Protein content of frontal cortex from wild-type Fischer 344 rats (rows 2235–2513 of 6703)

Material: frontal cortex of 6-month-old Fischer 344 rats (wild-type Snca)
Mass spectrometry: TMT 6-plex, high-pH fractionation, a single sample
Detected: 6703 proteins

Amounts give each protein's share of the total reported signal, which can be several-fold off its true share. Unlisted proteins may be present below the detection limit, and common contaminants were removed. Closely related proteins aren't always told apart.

Rank	Gene	Protein name	Amount (%)
2235	Zmym3	Zinc finger MYM-type containing 3	0.011
2236	Sec23ip	SEC23-interacting protein	0.011
2237	Mri1	Methylthioribose-1-phosphate isomerase	0.011
2238	Dars2	Aspartate--tRNA ligase, mitochondrial	0.011
2239	Ddah2	Putative hydrolase DDAH2	0.011
2240	Slc25a24	Mitochondrial adenyl nucleotide antiporter SLC25A24	0.011
2241	Stim1	Stromal interaction molecule 1	0.011
2242	Mark1	Serine/threonine-protein kinase MARK1	0.011
2243	Rraga/RragB	Ras-related GTP-binding protein A	0.011
2244	Gramd1b	GRAM domain containing 1B	0.011
2245	Ptpn9	Tyrosine-protein phosphatase non-receptor type 9	0.011
2246	Gcc2	GRIP and coiled-coil domain-containing protein 2	0.011
2247	Cpd	Carboxypeptidase D	0.011
2248	Akap11	A-kinase anchoring protein 11	0.011
2249	Stambp	STAM-binding protein	0.011
2250	Gdpd1	Lysophospholipase D GDPD1	0.011
2251	Pacs2	Phosphofurin acidic cluster sorting protein 2	0.011
2252	Sdr39u1	Short chain dehydrogenase/reductase family 39U, member 1	0.011
2253	Sgpl1	Sphingosine-1-phosphate lyase 1	0.011
2254	Iscu	Iron-sulfur cluster assembly enzyme ISCU	0.011
2255	Tph2	Tryptophan 5-hydroxylase 2	0.011
2256	Cert1	Ceramide transfer protein	0.011
2257	Epn2	Epsin 2	0.011
2258	Cdc42bpa	Serine/threonine-protein kinase MRCK alpha	0.011
2259	Srsf3	Serine/arginine-rich splicing factor 3	0.011
2260	Plekha2		0.011
2261	Mix23	Protein MIX23	0.011
2262	Bmpr2	Receptor protein serine/threonine kinase	0.011
2263	Lamp2	Lysosome-associated membrane glycoprotein 2	0.011
2264	Efr3a	Protein EFR3 homolog A	0.011
2265	Pmm2	Phosphomannomutase	0.011
2266	Acin1	Apoptotic chromatin condensation inducer in the nucleus	0.011
2267	Oplah	5-oxoprolinase	0.011
2268	Tenm2	Teneurin-2	0.011
2269	Frrs1l	DOMON domain-containing protein FRRS1L	0.011
2270	Me2	Malic enzyme	0.011
2271	Apool	MICOS complex subunit	0.011
2272	P01836	Ig kappa chain C region, A allele	0.011
2273	Pitpnm3	Membrane-associated phosphatidylinositol transfer protein 3	0.011
2274	Cpne7	Copine-7	0.011
2275	Dgkg	Diacylglycerol kinase gamma	0.011
2276	Tmem65	RGD1563224 protein	0.011
2277	Gys1	Glycogen [starch] synthase, muscle	0.011
2278	Cyp51a1	Lanosterol 14-alpha demethylase	0.011
2279	Apc	Adenomatous polyposis coli protein	0.011
2280	Fbxo2	Neural F box protein NFB42	0.011
2281	Hmgcs2	Hydroxymethylglutaryl-CoA synthase, mitochondrial	0.011
2282	Mug1	Murinoglobulin-1	0.011
2283	Prkcsh	Glucosidase 2 subunit beta	0.011
2284	Grk3	G protein-coupled receptor kinase 3	0.011
2285	Exog	Nuclease EXOG, mitochondrial	0.011
2286	Adam11	ADAM metallopeptidase domain 11	0.011
2287	Upf2	UPF2, regulator of nonsense mediated mRNA decay	0.011
2288	Ccz1	CCZ1 homolog, vacuolar protein trafficking and biogenesis associated	0.011
2289	Ank1	Ankyrin 1	0.011
2290	Rps25	Small ribosomal subunit protein eS25	0.011
2291	Rexo2	Oligoribonuclease, mitochondrial	0.011
2292	Ankmy2	Ankyrin repeat and MYND domain containing 2	0.011
2293	Chn1	N-chimaerin	0.011
2294	Dnajb6	DnaJ homolog subfamily B member 6	0.011
2295	Cacna1a	Voltage-dependent P/Q-type calcium channel subunit alpha-1A	0.011
2296	Mtmr6	Phosphatidylinositol-3,5-bisphosphate 3-phosphatase MTMR6	0.011
2297	Klhl22	Kelch-like protein 22	0.011
2298	Uqcrq	Cytochrome b-c1 complex subunit 8	0.011
2299	Dusp3	Dual specificity protein phosphatase	0.011
2300	Pigt	Phosphatidylinositol glycan anchor biosynthesis, class T	0.011
2301	Hdac5	Histone deacetylase	0.011
2302	Slc4a1	Band 3 anion transport protein	0.011
2303	Lypla1	Acyl-protein thioesterase 1	0.011
2304	Mark4	non-specific serine/threonine protein kinase	0.011
2305	Dnajc8	DnaJ homolog subfamily C member 8	0.011
2306	Inpp5f	Inositol polyphosphate-5-phosphatase F	0.011
2307	Palm2		0.011
2308	Mt3	Metallothionein-3	0.011
2309	Ttc1	Tetratricopeptide repeat protein 1	0.011
2310	Rpl32	Large ribosomal subunit protein eL32	0.011
2311	Scamp3	Secretory carrier-associated membrane protein	0.011
2312	Thsd7a	Thrombospondin type-1 domain-containing protein 7A	0.011
2313	Samd9	Sterile alpha motif domain containing 9	0.011
2314	Cntn6	Contactin-6	0.011
2315	Abcb10	ATP-binding cassette sub-family B member 10, mitochondrial	0.011
2316	Sars2	Serine--tRNA ligase, mitochondrial	0.011
2317	Crip2	Cysteine-rich protein 2	0.011
2318	Scfd1	Sec1 family domain-containing protein 1	0.011
2319	Ppp3cb	Serine/threonine-protein phosphatase 2B catalytic subunit beta isoform	0.011
2320	Fkbp1a	Peptidyl-prolyl cis-trans isomerase FKBP1A	0.011
2321	Hsd17b11	Estradiol 17-beta-dehydrogenase 11	0.011
2322	Agpat4	1-acyl-sn-glycerol-3-phosphate acyltransferase delta	0.011
2323	Ralgapb	Ral GTPase-activating protein subunit beta	0.011
2324	Mecp2	Methyl-CpG-binding protein 2	0.011
2325	Pak3	Serine/threonine-protein kinase PAK 3	0.011
2326	Rgs12	Regulator of G-protein signaling 12	0.011
2327	Csnk1a1	Casein kinase I isoform alpha	0.011
2328	Fat3	Protocadherin Fat 3	0.011
2329	Cd81	CD81 antigen	0.011
2330	Armcx3	Armadillo repeat-containing X-linked protein 3	0.011
2331	Pdpr	Pyruvate dehydrogenase phosphatase regulatory subunit, mitochondrial	0.011
2332	Cavin1	Caveolae-associated protein 1	0.011
2333	Prr36	Proline rich 36	0.011
2334	Lamb2	Laminin subunit beta-2	0.011
2335	Ddost	Dolichyl-diphosphooligosaccharide--protein glycosyltransferase 48 kDa subunit	0.011
2336	Map2k6	mitogen-activated protein kinase kinase	0.011
2337	Acap2	Arf-GAP with coiled-coil, ANK repeat and PH domain-containing protein 2	0.011
2338	Akt3	RAC-gamma serine/threonine-protein kinase	0.011
2339	Map3k5	mitogen-activated protein kinase kinase kinase	0.011
2340	Srm	Spermidine synthase	0.011
2341	Ndrg4	Protein NDRG4	0.01
2342	Asph	Aspartate-beta-hydroxylase	0.01
2343	Clcn3	H(+)/Cl(-) exchange transporter 3	0.01
2344	Mblac2	Acyl-coenzyme A thioesterase MBLAC2	0.01
2345	Abcf2	ATP-binding cassette sub-family F member 2	0.01
2346	Sbf2	LOC691036 protein	0.01
2347	Fkbp5		0.01
2348	Psmb2	Proteasome subunit beta type-2	0.01
2349	Rps17	Small ribosomal subunit protein eS17	0.01
2350	Gipc1	PDZ domain-containing protein GIPC1	0.01
2351	Cdh10	Cadherin 10	0.01
2352	Ddi2	DNA-damage inducible protein 2	0.01
2353	Ptprg	Protein-tyrosine-phosphatase	0.01
2354	Scyl1	N-terminal kinase-like protein	0.01
2355	Tagln	Transgelin	0.01
2356	Lclat1	Lysocardiolipin acyltransferase 1	0.01
2357	Sh3glb1	Endophilin-B1	0.01
2358	Rpl18	Large ribosomal subunit protein eL18	0.01
2359	Scfd2	Sec1 family domain containing 2	0.01
2360	Stub1	E3 ubiquitin-protein ligase CHIP	0.01
2361	Tecpr2	Tectonin beta-propeller repeat containing 2	0.01
2362	Cygb	Cytoglobin	0.01
2363	Hnrnph3	Heterogeneous nuclear ribonucleoprotein H3	0.01
2364	Ehd4	EH-domain containing 4	0.01
2365	Hook3		0.01
2366	Arl1	ADP-ribosylation factor-like protein 1	0.01
2367	Pip4k2a	Phosphatidylinositol 5-phosphate 4-kinase type-2 alpha	0.01
2368	Nell2	Protein kinase C-binding protein NELL2	0.01
2369	Trim9	E3 ubiquitin-protein ligase TRIM9	0.01
2370	Pin1	Peptidyl-prolyl cis-trans isomerase	0.01
2371	Mrps31	Small ribosomal subunit protein mS31	0.01
2372	Necab2	N-terminal EF-hand calcium-binding protein 2	0.01
2373	Cspg5	Chondroitin sulfate proteoglycan 5	0.01
2374	Vps26a	Vacuolar protein sorting-associated protein 26A	0.01
2375	Ubtf	Nucleolar transcription factor 1	0.01
2376	Irgq		0.01
2377	Arfgap3	ADP-ribosylation factor GTPase-activating protein 3	0.01
2378	Grhpr	Glyoxylate reductase/hydroxypyruvate reductase	0.01
2379	S100a5	Protein S100-A5	0.01
2380	Nrbp2	Nuclear receptor-binding protein 2	0.01
2381	Pi4k2a	Phosphatidylinositol 4-kinase type 2-alpha	0.01
2382	Tubgcp3	Tubulin gamma complex component 3	0.01
2383	Cdc16	CDC16 cell division cycle 16 homolog (S. cerevisiae)	0.01
2384	Rap1a	Ras-related protein Rap-1A	0.01
2385	Slc25a18	Mitochondrial glutamate carrier 2	0.01
2386	Gsta6	Glutathione S-transferase A6	0.01
2387	Nudt9	ADP-ribose pyrophosphatase, mitochondrial	0.01
2388	Coq8b	Atypical kinase COQ8B, mitochondrial	0.01
2389	Slc30a9		0.01
2390	Cacnb3	Voltage-dependent L-type calcium channel subunit beta-3	0.01
2391	Emc2	ER membrane protein complex subunit 2	0.01
2392	Plxna2	Plexin-A2	0.01
2393	Atad1	Outer mitochondrial transmembrane helix translocase	0.01
2394	Trpv2	Transient receptor potential cation channel subfamily V member 2	0.01
2395	Uba5	Ubiquitin-like modifier-activating enzyme 5	0.01
2396	Fgf12	Fibroblast growth factor 12	0.01
2397	Epg5	Ectopic P-granules 5 autophagy tethering factor	0.01
2398	Aspscr1	Tether containing UBX domain for GLUT4	0.01
2399	Ahcyl2	Adenosylhomocysteinase	0.01
2400	Mmaa	Metabolism of cobalamin associated A	0.01
2401	Mob4	MOB-like protein phocein	0.01
2402	Syt2	Synaptotagmin-2	0.01
2403	Cacna1e	Voltage-dependent R-type calcium channel subunit alpha-1E	0.01
2404	Usp32	Ubiquitin carboxyl-terminal hydrolase	0.01
2405	Sh3glb2	Endophilin-B2	0.01
2406	Abca5	Cholesterol transporter ABCA5	0.01
2407	Eef1e1		0.01
2408	Amacr	Alpha-methylacyl-CoA racemase	0.01
2409	Rragc	Ras-related GTP-binding protein	0.01
2410	Stat5b	Signal transducer and activator of transcription 5B	0.01
2411	Dgki	Diacylglycerol kinase iota	0.01
2412	Tcp11l1	T-complex 11 like 1	0.01
2413	Lsm6	U6 snRNA-associated Sm-like protein LSm6	0.01
2414	Sv2c	Synaptic vesicle glycoprotein 2C	0.01
2415	Mrps16	Small ribosomal subunit protein bS16m	0.01
2416	Larp1	La ribonucleoprotein 1, translational regulator	0.01
2417	Nucb1	Nucleobindin-1	0.01
2418	Prkaa1	5'-AMP-activated protein kinase catalytic subunit alpha-1	0.01
2419	Sh3gl3	Endophilin-A3	0.01
2420	Nup93	Nuclear pore complex protein Nup93	0.01
2421	Prkra	Interferon-inducible double-stranded RNA-dependent protein kinase activator A	0.01
2422	Slc25a46	Mitochondrial outer membrane protein SLC25A46	0.01
2423	Ndufb9	NADH dehydrogenase [ubiquinone] 1 beta subcomplex subunit 9	0.01
2424	Uqcr10	Complex III subunit 9	0.01
2425	Fcho2	F-BAR domain only protein 2	0.0099
2426	Gstt3		0.0099
2427	Tex2	Testis expressed 2	0.0099
2428	Dpp7	Dipeptidyl peptidase 2	0.0099
2429	Acvr1b	Activin receptor type-1B	0.0099
2430	Atpaf1	ATP synthase mitochondrial F1 complex assembly factor 1	0.0099
2431	Txn2	Thioredoxin, mitochondrial	0.0099
2432	Kcna6	Potassium voltage-gated channel subfamily A member 6	0.0099
2433	Nmt1	Glycylpeptide N-tetradecanoyltransferase 1	0.0099
2434	Cnot3	CCR4-NOT transcription complex, subunit 3	0.0099
2435	Strn4	Strn4 protein	0.0099
2436	Ago2	Protein argonaute-2	0.0099
2437	Gprasp1	G-protein coupled receptor-associated sorting protein 1	0.0099
2438	Gbf1	Golgi brefeldin A resistant guanine nucleotide exchange factor 1	0.0099
2439	Pex1	Peroxisomal ATPase PEX1	0.0099
2440	Bola2	BolA-like protein 2	0.0099
2441	Gamt	Guanidinoacetate N-methyltransferase	0.0099
2442	Sec16a	Protein transport protein sec16	0.0099
2443	Glrx3	Glutaredoxin-3	0.0099
2444	Rcan1	Calcipressin-1	0.0099
2445	Pak2	Serine/threonine-protein kinase PAK 2	0.0099
2446	Rims2	Regulating synaptic membrane exocytosis protein 2	0.0099
2447	Dcun1d1	DCN1-like protein	0.0099
2448	Nav3	Neuron navigator 3	0.0098
2449	Tsnax	Translin-associated protein X	0.0098
2450	Rp2	Protein XRP2	0.0098
2451	Wdr91	WD repeat-containing protein 91	0.0098
2452	Clptm1		0.0098
2453	Chmp3	Charged multivesicular body protein 3	0.0098
2454	Chd5	Chromodomain-helicase-DNA-binding protein 5	0.0098
2455	Xpo5	Exportin-5	0.0098
2456	Sidt1	SID1 transmembrane family member 1	0.0098
2457	Cpq	Carboxypeptidase Q	0.0098
2458	Stxbp6	Syntaxin-binding protein 6	0.0098
2459	Pde10a	cAMP and cAMP-inhibited cGMP 3',5'-cyclic phosphodiesterase 10A	0.0097
2460	Mrps27	Small ribosomal subunit protein mS27	0.0097
2461	Psmb4	Proteasome subunit beta type-4	0.0097
2462	Dmwd	DM1 locus, WD repeat containing	0.0097
2463	Pdcd6	Programmed cell death protein 6	0.0097
2464	Farsa	Phenylalanine--tRNA ligase alpha subunit	0.0097
2465	Trappc3	Trafficking protein particle complex subunit 3	0.0097
2466	Bcas3	BCAS3 microtubule associated cell migration factor	0.0097
2467	Mta2	Metastasis-associated gene family, member 2	0.0097
2468	Osbpl2	Oxysterol-binding protein	0.0097
2469	Cog2	Conserved oligomeric Golgi complex subunit 2	0.0097
2470	Syap1	Synapse-associated protein 1	0.0097
2471	Hecw1	HECT-type E3 ubiquitin transferase	0.0097
2472	Ehbp1	EH domain binding protein 1	0.0097
2473	Srrt		0.0097
2474	Snrpa1	Small nuclear ribonucleoprotein polypeptide A'	0.0097
2475	Pygl	Glycogen phosphorylase, liver form	0.0097
2476	Pcdh17	Protocadherin 17	0.0096
2477	Prpf3	U4/U6 small nuclear ribonucleoprotein Prp3	0.0096
2478	Bcap31		0.0096
2479	Ap3m1	AP-3 complex subunit mu-1	0.0096
2480	Mrpl1	Large ribosomal subunit protein uL1m	0.0096
2481	Tbc1d9b	TBC1 domain family member 9B	0.0096
2482	Glb1	Beta-galactosidase	0.0096
2483	Rnf123	E3 ubiquitin-protein ligase RNF123	0.0096
2484	Ctss	Cathepsin S	0.0096
2485	Chid1	Chitinase domain-containing protein 1	0.0096
2486	Napepld	N-acyl-phosphatidylethanolamine-hydrolyzing phospholipase D	0.0096
2487	Trip12	E3 ubiquitin-protein ligase TRIP12	0.0096
2488	Dhrs7	Dehydrogenase/reductase 7	0.0096
2489	Pcyt2	Ethanolamine-phosphate cytidylyltransferase	0.0096
2490	Nudt11	Diphosphoinositol polyphosphate phosphohydrolase 3-alpha	0.0095
2491	Pecr	Peroxisomal trans-2-enoyl-CoA reductase	0.0095
2492	Apoh	Beta-2-glycoprotein 1	0.0095
2493	Aldh1a2	Retinal dehydrogenase 2	0.0095
2494	Hpcal1	Hippocalcin-like protein 1	0.0095
2495	Elavl3	ELAV-like protein	0.0095
2496	Ttc9	Tetratricopeptide repeat domain 9	0.0095
2497	Fdps	Farnesyl pyrophosphate synthase	0.0095
2498	Rbm17	Splicing factor 45	0.0095
2499	Csad	Cysteine sulfinic acid decarboxylase	0.0095
2500	Gba	Glucosylceramidase	0.0095
2501	Ndufb6		0.0095
2502	Wdfy1	WD repeat and FYVE domain-containing protein 1	0.0095
2503	Hars2	histidine--tRNA ligase	0.0095
2504	Fam171b	Family with sequence similarity 171, member B	0.0094
2505	Chd4	Chromodomain-helicase-DNA-binding protein 4	0.0094
2506	Pdcd10	Programmed cell death protein 10	0.0094
2507	Mfn1	Mitofusin-1	0.0094
2508	Arpc1b	Actin-related protein 2/3 complex subunit 1B	0.0094
2509	Ckap4	Cytoskeleton-associated protein 4	0.0094
2510	Cspg4	Chondroitin sulfate proteoglycan 4	0.0094
2511	Mtx2	Metaxin 2	0.0094
2512	Nolc1	Nucleolar and coiled-body phosphoprotein 1	0.0094
2513	Kpna3	Importin subunit alpha	0.0094